Tvp23b – Golgi apparatus membrane protein TVP23 homolog, Rattus norvegicus

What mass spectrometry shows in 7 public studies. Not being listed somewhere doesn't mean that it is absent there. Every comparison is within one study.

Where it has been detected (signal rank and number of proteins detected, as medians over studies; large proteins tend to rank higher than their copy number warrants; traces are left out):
- prostate | #1700 of 3900 (1 study)
- submandibular gland | #2100 of 4700 (1 study)
- INS-1E cells | #3300 of 10000 (1 study)
- cultured neuronal cells | #3000 of 6300 (1 study)
- primitive heart tube | #4200 of 7100 (1 study)
- heart primordium | #4400 of 7200 (1 study)
- neurointermediate lobe of pituitary | #4400 of 7000 (1 study)

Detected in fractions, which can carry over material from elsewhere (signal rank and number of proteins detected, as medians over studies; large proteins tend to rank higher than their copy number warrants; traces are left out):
- INS-1E cells, membranes | #1800 of 9300 (1 study)

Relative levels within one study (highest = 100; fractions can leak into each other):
- fractions of INS-1E cells: membranes 100, whole 46, nucleus 43, cytoplasm 15

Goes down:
- membrane-enriched fraction of rat L6 myoblast cell line differentiated into myotubes | 7-day myotubes vs undifferentiated myoblasts | 1.4x (n=3)

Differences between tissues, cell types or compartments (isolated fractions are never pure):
- Rattus norvegicus INS-1E cells | cytoplasm vs total lysate | 4.4x lower (n=3)
- Rattus norvegicus INS-1E cells | membrane fraction vs total lysate | 1.8x higher (n=3)